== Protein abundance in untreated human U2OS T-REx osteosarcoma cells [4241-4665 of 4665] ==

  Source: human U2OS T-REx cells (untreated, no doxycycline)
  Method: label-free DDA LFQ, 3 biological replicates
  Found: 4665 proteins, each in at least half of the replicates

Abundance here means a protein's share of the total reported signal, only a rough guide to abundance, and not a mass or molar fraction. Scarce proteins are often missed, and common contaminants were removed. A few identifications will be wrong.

Gene	Description	Abundance (ppm)	Found in
INPP1	Inositol polyphosphate 1-phosphatase	3.4	3/3
PDIA5	Protein disulfide-isomerase A5	3.4	3/3
OSBPL3	Oxysterol-binding protein-related protein 3	3.4	3/3
LRRC14	Leucine-rich repeat-containing protein 14	3.3	3/3
HNRNPUL2	Heterogeneous nuclear ribonucleoprotein U-like protein 2	3.3	3/3
PDLIM3	PDZ and LIM domain protein 3	3.3	3/3
TRIML2	Probable E3 ubiquitin-protein ligase TRIML2	3.3	3/3
RALBP1	RalA-binding protein 1	3.3	3/3
SPATS2	Spermatogenesis-associated serine-rich protein 2	3.3	3/3
GIT2	ARF GTPase-activating protein GIT2	3.3	3/3
TOP2A	DNA topoisomerase 2-alpha	3.3	3/3
MAP2K7	Dual specificity mitogen-activated protein kinase kinase 7	3.3	3/3
CYTH3/CYTH2	Cytohesin-3	3.3	3/3
SELENON	Selenoprotein N	3.3	3/3
C2CD5	C2 domain-containing protein 5	3.3	3/3
AAMDC	Mth938 domain-containing protein	3.3	3/3
OBSL1	Obscurin-like protein 1	3.3	2/3
C2orf69	Mitochondrial protein C2orf69	3.3	3/3
WARS2	Tryptophan--tRNA ligase, mitochondrial	3.3	3/3
RPS6KA4	Ribosomal protein S6 kinase alpha-4	3.3	3/3
VPS35L	VPS35 endosomal protein-sorting factor-like	3.3	3/3
NAA20	N-alpha-acetyltransferase 20	3.3	2/3
TRAPPC2B/TRAPPC2	Trafficking protein particle complex subunit 2B	3.3	3/3
SLC1A4	Neutral amino acid transporter A	3.3	3/3
GPATCH4	G patch domain-containing protein 4	3.3	3/3
WRN	Bifunctional 3'-5' exonuclease/ATP-dependent helicase WRN	3.3	3/3
COG6	Conserved oligomeric Golgi complex subunit 6	3.3	3/3
ABCB1/ABCB4	ATP-dependent translocase ABCB1	3.3	2/3
KLHL11	Kelch-like protein 11	3.3	3/3
CAMK1	Calcium/calmodulin-dependent protein kinase type 1	3.3	3/3
TENM3	Teneurin-3	3.2	3/3
UTP18	U3 small nucleolar RNA-associated protein 18 homolog	3.2	3/3
NOC2L	Nucleolar complex protein 2 homolog	3.2	3/3
RIOK3	Serine/threonine-protein kinase RIO3	3.2	3/3
ANKRD2	Ankyrin repeat domain-containing protein 2	3.2	3/3
CD320	CD320 antigen	3.2	3/3
RAD51C	DNA repair protein RAD51 homolog 3	3.2	3/3
USP33	Ubiquitin carboxyl-terminal hydrolase 33	3.2	3/3
PARP10	Protein mono-ADP-ribosyltransferase PARP10	3.2	2/3
SMYD2	N-lysine methyltransferase SMYD2	3.2	3/3
RIOK2	Serine/threonine-protein kinase RIO2	3.2	3/3
DDX28	Probable ATP-dependent RNA helicase DDX28	3.2	3/3
QPCTL	Glutaminyl-peptide cyclotransferase-like protein	3.2	3/3
ANGEL2	Protein angel homolog 2	3.2	3/3
PLA2G15	Lysosomal phospholipase A and acyltransferase	3.2	3/3
CASC3	Protein CASC3	3.2	3/3
KIAA2013	Uncharacterized protein KIAA2013	3.2	3/3
AUH	Methylglutaconyl-CoA hydratase, mitochondrial	3.2	3/3
ACAD8	Isobutyryl-CoA dehydrogenase, mitochondrial	3.2	3/3
PRKAB1	5'-AMP-activated protein kinase subunit beta-1	3.1	3/3
DNAAF2	Protein kintoun	3.1	3/3
TIMMDC1	Complex I assembly factor TIMMDC1, mitochondrial	3.1	3/3
SUGCT	Succinyl-CoA:glutarate CoA-transferase	3.1	3/3
RND3	Rho-related GTP-binding protein RhoE	3.1	3/3
DDX41	Probable ATP-dependent RNA helicase DDX41	3.1	3/3
FBXO9	F-box only protein 9	3.1	3/3
MRPL52	Large ribosomal subunit protein mL52	3.1	3/3
ARG2	Arginase-2, mitochondrial	3.1	2/3
ABL2/ABL1	Tyrosine-protein kinase ABL2	3.1	3/3
CC2D1B	Coiled-coil and C2 domain-containing protein 1B	3.1	3/3
MTERF3	Transcription termination factor 3, mitochondrial	3.1	3/3
PIK3C3	Phosphatidylinositol 3-kinase catalytic subunit type 3	3.1	3/3
RABL2B/RABL2A	Rab-like protein 2B	3.1	2/3
PHAF1	Phagosome assembly factor 1	3.1	3/3
BORCS5	BLOC-1-related complex subunit 5	3.1	3/3
TBP	TATA-box-binding protein	3.1	3/3
EML3	Echinoderm microtubule-associated protein-like 3	3.1	3/3
ZNF281	Zinc finger protein 281	3.1	3/3
SELENOO	Protein adenylyltransferase SelO, mitochondrial	3.1	3/3
TMCO1	Calcium load-activated calcium channel	3.1	3/3
LRRC57	Leucine-rich repeat-containing protein 57	3.1	3/3
ZFP91	E3 ubiquitin-protein ligase ZFP91	3.1	3/3
STX17	Syntaxin-17	3.1	3/3
NDUFV3	NADH dehydrogenase [ubiquinone] flavoprotein 3, mitochondrial	3.1	3/3
ESYT2	Extended synaptotagmin-2	3.1	3/3
ZNF609	Zinc finger protein 609	3.1	3/3
NMNAT1	Nicotinamide/nicotinic acid mononucleotide adenylyltransferase 1	3	3/3
RELCH	RAB11-binding protein RELCH	3	3/3
NOL3	Nucleolar protein 3	3	3/3
CARNMT1	Carnosine N-methyltransferase	3	3/3
PRKRIP1	PRKR-interacting protein 1	3	3/3
BIRC2	Baculoviral IAP repeat-containing protein 2	3	3/3
GATB	Glutamyl-tRNA(Gln) amidotransferase subunit B, mitochondrial	3	3/3
MT-CO2	Cytochrome c oxidase subunit 2	3	3/3
CCDC97	Coiled-coil domain-containing protein 97	3	3/3
POGK	Pogo transposable element with KRAB domain	3	3/3
PARG	Poly(ADP-ribose) glycohydrolase	3	3/3
KCTD14	BTB/POZ domain-containing protein KCTD14	3	2/3
NFYB	Nuclear transcription factor Y subunit beta	3	3/3
SNRNP27	U4/U6.U5 small nuclear ribonucleoprotein 27 kDa protein	3	3/3
TSPO	Translocator protein	3	3/3
MED14	Mediator of RNA polymerase II transcription subunit 14	3	3/3
FAM98C	Protein FAM98C	3	3/3
PEX11B	Peroxisomal membrane protein 11B	3	3/3
RNF31	E3 ubiquitin-protein ligase RNF31	3	3/3
C1D	Nuclear nucleic acid-binding protein C1D	3	3/3
PPP1R18	Phostensin	3	3/3
NQO2	Ribosyldihydronicotinamide dehydrogenase [quinone]	3	3/3
TWSG1	Twisted gastrulation protein homolog 1	2.9	3/3
C1GALT1C1	C1GALT1-specific chaperone 1	2.9	3/3
PTRH1	Peptidyl-tRNA hydrolase	2.9	3/3
MOCOS	Molybdenum cofactor sulfurase	2.9	3/3
GDAP1	Ganglioside-induced differentiation-associated protein 1	2.9	3/3
SLC27A1	Long-chain fatty acid transport protein 1	2.9	3/3
AKT1	RAC-alpha serine/threonine-protein kinase	2.9	3/3
WRNIP1	ATPase WRNIP1	2.9	3/3
TUT4	Terminal uridylyltransferase 4	2.9	2/3
TMT1B	Thiol S-methyltransferase TMT1B	2.9	3/3
FAM120B	Constitutive coactivator of peroxisome proliferator-activated receptor gamma	2.9	3/3
TRMT2A	tRNA (uracil-5-)-methyltransferase homolog A	2.9	3/3
ERCC1	DNA excision repair protein ERCC-1	2.9	3/3
WDCP	WD repeat and coiled-coil-containing protein	2.9	3/3
SERPINE1	Plasminogen activator inhibitor 1	2.9	3/3
GNAI1	Guanine nucleotide-binding protein G(i) subunit alpha-1	2.9	3/3
NFAT5	Nuclear factor of activated T-cells 5	2.9	3/3
PALD1	Paladin	2.9	3/3
SMAP2	Stromal membrane-associated protein 2	2.9	3/3
ERCC4	DNA repair endonuclease XPF	2.8	3/3
NRBF2	Nuclear receptor-binding factor 2	2.8	3/3
RPTOR	Regulatory-associated protein of mTOR	2.8	3/3
AMD1	S-adenosylmethionine decarboxylase proenzyme	2.8	3/3
RWDD2B	RWD domain-containing protein 2B	2.8	3/3
TTK	Dual specificity protein kinase TTK	2.8	3/3
MYZAP/POLR2M	Myocardial zonula adherens protein	2.8	3/3
MTLN	Mitoregulin	2.8	3/3
TCEAL3/TCEAL5/TCEAL6	Transcription elongation factor A protein-like 3	2.8	3/3
DNAAF9	Dynein axonemal assembly factor 9	2.8	3/3
ERF	ETS domain-containing transcription factor ERF	2.8	3/3
ATG2A	Autophagy-related protein 2 homolog A	2.8	3/3
PLD3	5'-3' exonuclease PLD3	2.8	3/3
POGLUT1	Protein O-glucosyltransferase 1	2.8	3/3
ARHGAP12	Rho GTPase-activating protein 12	2.8	3/3
TEP1	Telomerase protein component 1	2.8	3/3
VPS37C	Vacuolar protein sorting-associated protein 37C	2.8	3/3
SLC25A19	Mitochondrial thiamine pyrophosphate carrier	2.8	3/3
TOR4A	Torsin-4A	2.8	3/3
CASK	Peripheral plasma membrane protein CASK	2.7	3/3
LRCH2	Leucine-rich repeat and calponin homology domain-containing protein 2	2.7	3/3
MCL1	Induced myeloid leukemia cell differentiation protein Mcl-1	2.7	3/3
EP400	E1A-binding protein p400	2.7	3/3
SYNRG	Synergin gamma	2.7	3/3
CEP85	Centrosomal protein of 85 kDa	2.7	3/3
HEMK2	Methyltransferase HEMK2	2.7	3/3
MIER1	Mesoderm induction early response protein 1	2.7	3/3
MICAL3	[F-actin]-monooxygenase MICAL3	2.7	3/3
TBC1D22A	TBC1 domain family member 22A	2.7	3/3
OAS3	2'-5'-oligoadenylate synthase 3	2.7	3/3
PHKG2	Phosphorylase b kinase gamma catalytic chain, liver/testis isoform	2.7	3/3
FERMT1	Fermitin family homolog 1	2.7	2/3
ZFAND2B	AN1-type zinc finger protein 2B	2.7	3/3
TRIM37	E3 ubiquitin-protein ligase TRIM37	2.7	3/3
TMEM256	Transmembrane protein 256	2.7	2/3
OGFOD2	2-oxoglutarate and iron-dependent oxygenase domain-containing protein 2	2.7	3/3
ARK2N	Protein ARK2N	2.6	3/3
TRMT10A	tRNA methyltransferase 10 homolog A	2.6	3/3
HPCAL1/HPCA	Hippocalcin-like protein 1	2.6	3/3
TEX30	Testis-expressed protein 30	2.6	3/3
ZBTB21	Zinc finger and BTB domain-containing protein 21	2.6	2/3
TVP23B/TVP23C	Golgi apparatus membrane protein TVP23 homolog B	2.6	3/3
VPS13A	Intermembrane lipid transfer protein VPS13A	2.6	3/3
RHOBTB3	Rho-related BTB domain-containing protein 3	2.6	3/3
EPS8	Epidermal growth factor receptor kinase substrate 8	2.6	2/3
CKAP2	Cytoskeleton-associated protein 2	2.6	3/3
COL6A2	Collagen alpha-2(VI) chain	2.6	3/3
MAPKAP1	Target of rapamycin complex 2 subunit MAPKAP1	2.6	3/3
NPC1	NPC intracellular cholesterol transporter 1	2.6	3/3
MED16	Mediator of RNA polymerase II transcription subunit 16	2.6	3/3
TRIM22	E3 ubiquitin-protein ligase TRIM22	2.5	3/3
PJA2	E3 ubiquitin-protein ligase Praja-2	2.5	3/3
PTGFRN	Prostaglandin F2 receptor negative regulator	2.5	3/3
ELOF1	Transcription elongation factor 1 homolog	2.5	2/3
STK33	Serine/threonine-protein kinase 33	2.5	3/3
MED8	Mediator of RNA polymerase II transcription subunit 8	2.5	3/3
COG8	Conserved oligomeric Golgi complex subunit 8	2.5	3/3
USP48	Ubiquitin carboxyl-terminal hydrolase 48	2.5	2/3
ARHGEF12	Rho guanine nucleotide exchange factor 12	2.5	3/3
TMEM65	Transmembrane protein 65	2.5	3/3
ELMOD2	ELMO domain-containing protein 2	2.5	2/3
RP9	Retinitis pigmentosa 9 protein	2.5	2/3
UTP23	rRNA-processing protein UTP23 homolog	2.5	3/3
LAYN	Layilin	2.5	2/3
TCEAL1	Transcription elongation factor A protein-like 1	2.5	3/3
TARS3	Threonine--tRNA ligase 2, cytoplasmic	2.5	3/3
AP1S2	AP-1 complex subunit sigma-2	2.5	3/3
RAD18	E3 ubiquitin-protein ligase RAD18	2.5	2/3
PRPF18	Pre-mRNA-splicing factor 18	2.5	2/3
MED27	Mediator of RNA polymerase II transcription subunit 27	2.5	3/3
DICER1	Endoribonuclease Dicer	2.4	3/3
ETNK1	Ethanolamine kinase 1	2.4	3/3
SUZ12	Polycomb protein SUZ12	2.4	3/3
KCNN4	Intermediate conductance calcium-activated potassium channel protein 4	2.4	3/3
PIAS2/PIAS1	E3 SUMO-protein ligase PIAS2	2.4	3/3
NHP2	H/ACA ribonucleoprotein complex subunit 2	2.4	3/3
PPIL2	RING-type E3 ubiquitin-protein ligase PPIL2	2.4	3/3
MED24	Mediator of RNA polymerase II transcription subunit 24	2.4	3/3
ERLEC1	Endoplasmic reticulum lectin 1	2.4	2/3
GNA12	Guanine nucleotide-binding protein subunit alpha-12	2.3	3/3
TBC1D2	TBC1 domain family member 2A	2.3	3/3
VANGL1	Vang-like protein 1	2.3	3/3
ATM	Serine-protein kinase ATM	2.3	3/3
LIAS	Lipoyl synthase, mitochondrial	2.3	2/3
SMPD4	Sphingomyelin phosphodiesterase 4	2.3	3/3
B4GALT4	Beta-1,4-galactosyltransferase 4	2.3	3/3
TAF7	Transcription initiation factor TFIID subunit 7	2.3	3/3
DOCK10	Dedicator of cytokinesis protein 10	2.3	3/3
DCBLD2	Discoidin, CUB and LCCL domain-containing protein 2	2.3	3/3
BCKDHB	2-oxoisovalerate dehydrogenase subunit beta, mitochondrial	2.3	2/3
TSEN54	tRNA-splicing endonuclease subunit Sen54	2.3	3/3
TBC1D2B	TBC1 domain family member 2B	2.3	3/3
NAA30	N-alpha-acetyltransferase 30	2.3	3/3
SNAPC1	snRNA-activating protein complex subunit 1	2.3	3/3
C1orf122	Uncharacterized protein C1orf122	2.2	3/3
MED25	Mediator of RNA polymerase II transcription subunit 25	2.2	3/3
CMTR2	Cap-specific mRNA (nucleoside-2'-O-)-methyltransferase 2	2.2	2/3
PSMB10	Proteasome subunit beta type-10	2.2	2/3
GOLM1	Golgi membrane protein 1	2.2	3/3
SPDL1	Protein Spindly	2.2	3/3
PPP1R21	Protein phosphatase 1 regulatory subunit 21	2.2	3/3
XRCC4	DNA repair protein XRCC4	2.2	2/3
SLC5A3	Sodium/myo-inositol cotransporter	2.2	3/3
FAM171A1/FAM171A2	Protein FAM171A1	2.2	3/3
TIPIN	TIMELESS-interacting protein	2.2	3/3
LSR	Lipolysis-stimulated lipoprotein receptor	2.2	2/3
CASTOR2/CASTOR1	Cytosolic arginine sensor for mTORC1 subunit 2	2.2	3/3
RAB2B	Ras-related protein Rab-2B	2.2	3/3
RPP14	Ribonuclease P protein subunit p14	2.2	3/3
LRRC8C	Volume-regulated anion channel subunit LRRC8C	2.2	3/3
MORC3	MORC family CW-type zinc finger protein 3	2.2	3/3
APP	Amyloid-beta precursor protein	2.2	3/3
ANKRD50	Ankyrin repeat domain-containing protein 50	2.2	3/3
COBLL1	Cordon-bleu protein-like 1	2.2	3/3
UBIAD1	UbiA prenyltransferase domain-containing protein 1	2.1	3/3
AKAP1	A-kinase anchor protein 1, mitochondrial	2.1	3/3
SDE2	Splicing regulator SDE2	2.1	3/3
SFXN2	Sideroflexin-2	2.1	2/3
PAXBP1	PAX3- and PAX7-binding protein 1	2.1	2/3
PBLD	Phenazine biosynthesis-like domain-containing protein	2.1	3/3
ULK3	Serine/threonine-protein kinase ULK3	2.1	3/3
FGF2	Fibroblast growth factor 2	2.1	3/3
TANGO6	Transport and Golgi organization protein 6 homolog	2.1	3/3
NT5DC3	5'-nucleotidase domain-containing protein 3	2.1	3/3
ATRN	Attractin	2.1	3/3
SMG6	Telomerase-binding protein EST1A	2.1	2/3
TFE3/MITF	Transcription factor E3	2.1	2/3
KIAA0930	Uncharacterized protein KIAA0930	2.1	3/3
RCHY1	RING finger and CHY zinc finger domain-containing protein 1	2.1	3/3
PPA2	Inorganic pyrophosphatase 2, mitochondrial	2.1	3/3
POLG	DNA polymerase subunit gamma-1	2.1	3/3
PHLDB2	Pleckstrin homology-like domain family B member 2	2.1	3/3
MTIF2	Translation initiation factor IF-2, mitochondrial	2	3/3
DUSP9	Dual specificity protein phosphatase 9	2	3/3
KIF7	Kinesin-like protein KIF7	2	2/3
PHC2	Polyhomeotic-like protein 2	2	3/3
MXRA7	Matrix-remodeling-associated protein 7	2	3/3
TOMM20	Mitochondrial import receptor subunit TOM20 homolog	2	2/3
VRK2	Serine/threonine-protein kinase VRK2	2	2/3
TOPBP1	DNA topoisomerase 2-binding protein 1	1.9	3/3
TDRKH	Tudor and KH domain-containing protein	1.9	2/3
FBH1	F-box DNA helicase 1	1.9	3/3
LPIN2	Phosphatidate phosphatase LPIN2	1.9	3/3
ACTBL2	Beta-actin-like protein 2	1.9	3/3
ARL15	ADP-ribosylation factor-like protein 15	1.9	2/3
FAM177A1	Protein FAM177A1	1.9	3/3
PCIF1	mRNA (2'-O-methyladenosine-N(6)-)-methyltransferase	1.9	2/3
TP53BP2	Apoptosis-stimulating of p53 protein 2	1.9	3/3
CDKN2AIP	CDKN2A-interacting protein	1.9	2/3
SREK1IP1	Protein SREK1IP1	1.9	3/3
NDUFA12	NADH dehydrogenase [ubiquinone] 1 alpha subcomplex subunit 12	1.9	2/3
NOC4L	Nucleolar complex protein 4 homolog	1.9	2/3
ZNF428	Zinc finger protein 428	1.9	3/3
TOMM7	Mitochondrial import receptor subunit TOM7 homolog	1.9	3/3
MIF4GD	MIF4G domain-containing protein	1.9	2/3
HLA-G	HLA class I histocompatibility antigen, alpha chain G	1.9	2/3
ARMC10	Armadillo repeat-containing protein 10	1.9	3/3
GPD1L	Glycerol-3-phosphate dehydrogenase 1-like protein	1.9	2/3
DCAKD	Dephospho-CoA kinase domain-containing protein	1.9	3/3
MET/INSR	Hepatocyte growth factor receptor	1.9	3/3
GTSE1	G2 and S phase-expressed protein 1	1.9	3/3
TBC1D10B	TBC1 domain family member 10B	1.8	3/3
USP1	Ubiquitin carboxyl-terminal hydrolase 1	1.8	3/3
EXD2	Exonuclease 3'-5' domain-containing protein 2	1.8	3/3
FLOT2	Flotillin-2	1.8	3/3
URGCP	Up-regulator of cell proliferation	1.8	3/3
ANAPC2	Anaphase-promoting complex subunit 2	1.8	3/3
TMEM192	Transmembrane protein 192	1.8	2/3
SRSF10	Serine/arginine-rich splicing factor 10	1.8	2/3
SHROOM1	Protein Shroom1	1.8	3/3
MSRB3	Methionine-R-sulfoxide reductase B3	1.8	3/3
AKAP8	A-kinase anchor protein 8	1.8	3/3
NKRF	NF-kappa-B-repressing factor	1.8	2/3
F8A1	40-kDa huntingtin-associated protein	1.8	2/3
RNF216	E3 ubiquitin-protein ligase RNF216	1.8	2/3
SKA2	Spindle and kinetochore-associated protein 2	1.7	3/3
ELOA	Elongin-A	1.7	3/3
TRIOBP	TRIO and F-actin-binding protein	1.7	2/3
PLCG2	1-phosphatidylinositol 4,5-bisphosphate phosphodiesterase gamma-2	1.7	3/3
HPS1	BLOC-3 complex member HPS1	1.7	2/3
GTPBP8	GTP-binding protein 8	1.7	2/3
BLOC1S1	Biogenesis of lysosome-related organelles complex 1 subunit 1	1.7	3/3
KCTD10	BTB/POZ domain-containing adapter for CUL3-mediated RhoA degradation protein 3	1.7	3/3
GAK	Cyclin-G-associated kinase	1.7	3/3
AFTPH	Aftiphilin	1.7	3/3
ARPP19	cAMP-regulated phosphoprotein 19	1.7	2/3
AMOT	Angiomotin	1.7	2/3
NDUFAF3	NADH dehydrogenase [ubiquinone] 1 alpha subcomplex assembly factor 3	1.7	2/3
WDR74	WD repeat-containing protein 74	1.7	3/3
PTPN14	Tyrosine-protein phosphatase non-receptor type 14	1.7	2/3
R3HDM1	R3H domain-containing protein 1	1.7	3/3
ATP6V0C	V-type proton ATPase 16 kDa proteolipid subunit c	1.7	2/3
THAP12	52 kDa repressor of the inhibitor of the protein kinase	1.7	3/3
TERF2	Telomeric repeat-binding factor 2	1.7	3/3
CAMKK1	Calcium/calmodulin-dependent protein kinase kinase 1	1.7	2/3
RELB	Transcription factor RelB	1.6	2/3
PFKFB3	6-phosphofructo-2-kinase/fructose-2,6-bisphosphatase 3	1.6	3/3
PHKB	Phosphorylase b kinase regulatory subunit beta	1.6	2/3
TPX2	Targeting protein for Xklp2	1.6	2/3
ZFAND6	AN1-type zinc finger protein 6	1.6	2/3
SRR	Serine racemase	1.6	2/3
RASA1	Ras GTPase-activating protein 1	1.6	2/3
DTX2	Probable E3 ubiquitin-protein ligase DTX2	1.6	3/3
TOR2A	Prosalusin	1.6	3/3
FADS3	Fatty acid desaturase 3	1.6	2/3
AGRN	Agrin	1.6	3/3
TERF2IP	Telomeric repeat-binding factor 2-interacting protein 1	1.6	2/3
POLR1B	DNA-directed RNA polymerase I subunit RPA2	1.6	3/3
DNAJB14	DnaJ homolog subfamily B member 14	1.6	3/3
DNA2	DNA replication ATP-dependent helicase/nuclease DNA2	1.6	3/3
HPS6	BLOC-2 complex member HPS6	1.6	3/3
PTTG2/PTTG1/PTTG3P	Securin-2	1.6	2/3
LRRC1	Leucine-rich repeat-containing protein 1	1.6	3/3
CWC22	Pre-mRNA-splicing factor CWC22 homolog	1.6	3/3
NSMCE1	Non-structural maintenance of chromosomes element 1 homolog	1.6	3/3
MSH3	DNA mismatch repair protein Msh3	1.6	3/3
FNDC3B	Fibronectin type III domain-containing protein 3B	1.6	2/3
FASTKD3	FAST kinase domain-containing protein 3, mitochondrial	1.5	3/3
FMC1/LUC7L2	Protein FMC1 homolog	1.5	2/3
TTL	Tubulin--tyrosine ligase	1.5	2/3
SRRD	SRR1-like protein	1.5	3/3
STXBP4	Syntaxin-binding protein 4	1.5	3/3
INTS12	Integrator complex subunit 12	1.5	2/3
GHDC	GH3 domain-containing protein	1.5	2/3
PPP1R14C	Protein phosphatase 1 regulatory subunit 14C	1.5	2/3
GALNS	N-acetylgalactosamine-6-sulfatase	1.5	2/3
OSBPL2	Oxysterol-binding protein-related protein 2	1.4	3/3
C2CD4C	C2 calcium-dependent domain-containing protein 4C	1.4	3/3
REXO4	RNA exonuclease 4	1.4	2/3
TRIM44	Tripartite motif-containing protein 44	1.4	2/3
CENATAC	Centrosomal AT-AC splicing factor	1.4	2/3
DIDO1	Death-inducer obliterator 1	1.4	3/3
RALGAPB	Ral GTPase-activating protein subunit beta	1.4	3/3
TEX10	Testis-expressed protein 10	1.4	3/3
PCCA	Propionyl-CoA carboxylase alpha chain, mitochondrial	1.4	3/3
OXR1	Oxidation resistance protein 1	1.4	3/3
PDSS1	All trans-polyprenyl-diphosphate synthase PDSS1	1.4	3/3
DCAF12L1/DCAF12L2	DDB1- and CUL4-associated factor 12-like protein 1	1.4	3/3
PTPN9	Tyrosine-protein phosphatase non-receptor type 9	1.4	3/3
UNC119	Protein unc-119 homolog A	1.4	3/3
LIN9	Protein lin-9 homolog	1.4	3/3
RTN1	Reticulon-1	1.4	2/3
RBM5	RNA-binding protein 5	1.4	2/3
SAV1	Protein salvador homolog 1	1.4	2/3
PNKP	Bifunctional polynucleotide phosphatase/kinase	1.3	2/3
TSC1	Hamartin	1.3	3/3
SMARCA5/SMARCA1	SWI/SNF-related matrix-associated actin-dependent regulator of chromatin subfamily A member 5	1.3	3/3
CLIC3	Chloride intracellular channel protein 3	1.3	3/3
POMGNT2	Protein O-linked-mannose beta-1,4-N-acetylglucosaminyltransferase 2	1.3	3/3
HAUS5	HAUS augmin-like complex subunit 5	1.3	2/3
ACAP2	Arf-GAP with coiled-coil, ANK repeat and PH domain-containing protein 2	1.3	2/3
APPL2	DCC-interacting protein 13-beta	1.3	2/3
FKBP7	Peptidyl-prolyl cis-trans isomerase FKBP7	1.3	3/3
HEATR3	HEAT repeat-containing protein 3	1.3	3/3
PANK2	Pantothenate kinase 2, mitochondrial	1.3	2/3
FRMD6	FERM domain-containing protein 6	1.3	2/3
ABCC1	Multidrug resistance-associated protein 1	1.3	2/3
KIF13B/KIF13A	Kinesin-like protein KIF13B	1.2	3/3
CDAN1	Codanin-1	1.2	3/3
PDE4DIP	Myomegalin	1.2	2/3
KIFAP3	Kinesin-associated protein 3	1.2	3/3
CHAF1B	Chromatin assembly factor 1 subunit B	1.2	3/3
DNTTIP1	Deoxynucleotidyltransferase terminal-interacting protein 1	1.2	2/3
IFIT1	Antiviral innate immune response effector IFIT1	1.2	3/3
KBTBD2	Kelch repeat and BTB domain-containing protein 2	1.2	3/3
YLPM1	YLP motif-containing protein 1	1.2	2/3
SPTBN2	Spectrin beta chain, non-erythrocytic 2	1.2	3/3
ADCK5	Uncharacterized aarF domain-containing protein kinase 5	1.2	2/3
PXMP2	Peroxisomal membrane protein 2	1.1	3/3
PRRC2B	Protein PRRC2B	1.1	2/3
PNMA1	Paraneoplastic antigen Ma1	1.1	2/3
ZMYM3	Zinc finger MYM-type protein 3	1.1	3/3
FBXO5	F-box only protein 5	1.1	2/3
ZBTB10	Zinc finger and BTB domain-containing protein 10	1.1	2/3
CTIF	CBP80/20-dependent translation initiation factor	1.1	3/3
SLC25A12	Electrogenic aspartate/glutamate antiporter SLC25A12, mitochondrial	1.1	2/3
FRA10AC1	Protein FRA10AC1	1.1	2/3
SESTD1	SEC14 domain and spectrin repeat-containing protein 1	1	3/3
AP1G2	AP-1 complex subunit gamma-like 2	1	3/3
BICD1	Protein bicaudal D homolog 1	1	2/3
TIMELESS	Protein timeless homolog	1	2/3
C1orf52	UPF0690 protein C1orf52	1	2/3
RABGEF1	Rab5 GDP/GTP exchange factor	1	2/3
PTTG1IP	Pituitary tumor-transforming gene 1 protein-interacting protein	1	2/3
IMPACT	Protein IMPACT	1	3/3
RSBN1	Lysine-specific demethylase 9	1	2/3
RBFA	Putative ribosome-binding factor A, mitochondrial	0.98	2/3
NPRL3	GATOR1 complex protein NPRL3	0.97	3/3
ZMYM1	Zinc finger MYM-type protein 1	0.94	2/3
ARMH3	Armadillo-like helical domain-containing protein 3	0.94	2/3
ARMC5	Armadillo repeat-containing protein 5	0.93	2/3
LIPE	Hormone-sensitive lipase	0.91	3/3
GTF2H1	General transcription factor IIH subunit 1	0.89	2/3
TSC22D4	TSC22 domain family protein 4	0.88	2/3
DALRD3	DALR anticodon-binding domain-containing protein 3	0.88	2/3
ZNF148	Zinc finger protein 148	0.82	3/3
USP46/USP12	Ubiquitin carboxyl-terminal hydrolase 46	0.81	3/3
THOC2	THO complex subunit 2	0.77	2/3
IFT122	Intraflagellar transport protein 122 homolog	0.76	3/3
STK11IP	Serine/threonine-protein kinase 11-interacting protein	0.72	2/3
MINDY3	Ubiquitin carboxyl-terminal hydrolase MINDY-3	0.71	3/3
MED11	Mediator of RNA polymerase II transcription subunit 11	0.7	2/3
PKP4	Plakophilin-4	0.69	3/3
SLC39A10	Zinc transporter ZIP10	0.69	2/3
NCK2	Cytoplasmic protein NCK2	0.62	2/3
TMEM201	Transmembrane protein 201	0.57	2/3
MRPL57	Large ribosomal subunit protein mL63	0.24	2/3
UBR2	E3 ubiquitin-protein ligase UBR2	0.24	2/3